## Lipid changes in superior frontal grey matter of human frontotemporal dementia with GRN mutations versus controls

Postmortem superior frontal grey matter from people with frontotemporal dementia caused by heterozygous GRN mutations was compared with that of age-matched, neurologically normal donors. GRN encodes progranulin, a secreted and lysosomal protein that regulates lysosomal function, especially in microglia. The frontal lobe is heavily affected in this disease.

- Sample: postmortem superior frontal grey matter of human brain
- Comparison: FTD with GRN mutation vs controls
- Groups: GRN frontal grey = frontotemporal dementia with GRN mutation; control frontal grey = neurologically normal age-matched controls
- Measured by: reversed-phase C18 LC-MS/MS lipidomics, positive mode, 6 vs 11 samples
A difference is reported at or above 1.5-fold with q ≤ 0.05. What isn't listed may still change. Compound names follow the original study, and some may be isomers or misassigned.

Of 485 compounds tested, 6 were higher and none lower in “GRN frontal grey” than in “control frontal grey”.

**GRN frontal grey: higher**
CAR 18:0: 3.6-fold, 6/6 agree; CAR 20:0: 3.5-fold, 6/6 agree; LPC O-16:1: 3.1-fold, 6/6 agree; CAR 18:1: 2.9-fold, 6/6 agree; SM 17:0;O2/16:1: 2.7-fold, 6/6 agree; PC O-38:5: 2.2-fold, 6/6 agree.

The long-chain acylcarnitines CAR 18:0, 20:0 and 18:1 are each about three-fold higher; acylcarnitines carry fatty acids into mitochondria for beta-oxidation. These are low-abundance lipids, and the disease group comprises only a few cases.